**argH (Argininosuccinate lyase), Pseudomonas aeruginosa [P50987]**

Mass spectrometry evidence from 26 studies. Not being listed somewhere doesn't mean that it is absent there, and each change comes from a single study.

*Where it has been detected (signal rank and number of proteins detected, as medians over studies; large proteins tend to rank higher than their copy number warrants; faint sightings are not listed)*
  cultured cells (Pseudomonas aeruginosa with Pseudomonas phage WCHPA-P1)  no. 210 of 3400 (1 study)
  cultured cells (Pseudomonas aeruginosa with Pseudomonas phage phiKZ)  no. 280 of 3000 (2 studies, 250 to 320)
  pellicle biofilm  no. 230 of 1800 (1 study)
  cultured cells  no. 520 of 2600 (21 studies, middle half 340 to 700)
  intracellular in epithelial cells (Pseudomonas aeruginosa with Homo sapiens)  no. 840 of 4200 (1 study)

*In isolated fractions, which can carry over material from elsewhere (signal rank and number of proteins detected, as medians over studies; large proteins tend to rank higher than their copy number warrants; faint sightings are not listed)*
  cultured cells, extracellular vesicles  no. 470 of 1800 (1 study)
  cultured cells, soluble fraction  no. 570 of 2200 (1 study)
  cultured cells, membranes  no. 860 of 3600 (1 study)

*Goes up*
  Pseudomonas aeruginosa UCBPP-PA14 cells in MOPS minimal medium; nutrient-replete growth vs 48 h nitrogen starvation: 4-fold (n=4)

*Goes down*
  Pseudomonas aeruginosa clinical isolate LESB58 grown in cation-adjusted Mueller-Hinton broth; carbenicillin (4 h) vs untreated 4 h control: 1.7-fold (n=4)